**Nuclear pore complex protein (nup107.S) in Xenopus laevis**

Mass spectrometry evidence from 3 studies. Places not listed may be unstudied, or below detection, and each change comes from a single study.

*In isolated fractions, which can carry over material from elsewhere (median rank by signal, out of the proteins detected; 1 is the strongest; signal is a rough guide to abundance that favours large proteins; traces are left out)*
* egg extract, chromatin — no. 47 of 460 (1 study)

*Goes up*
* Ran-L43E and PEG 3350 (lamin assembly conditions) vs buffer only, in sucrose gradient fraction 10 of interphase egg extract from Xenopus laevis: 5.9-fold (n=3)

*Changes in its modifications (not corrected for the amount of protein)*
* S5 phosphorylation (A2RV69): Gwl depletion vs control antibody, at germinal vesicle breakdown, in progesterone-matured Xenopus laevis oocytes injected with HA-TRIM21 mRNA: 23-fold lower (n=5)
* S5 phosphorylation (A2RV69): Gwl depletion vs control antibody, 4 h after germinal vesicle breakdown, in progesterone-matured Xenopus laevis oocytes injected with HA-TRIM21 mRNA: 11-fold lower (n=5)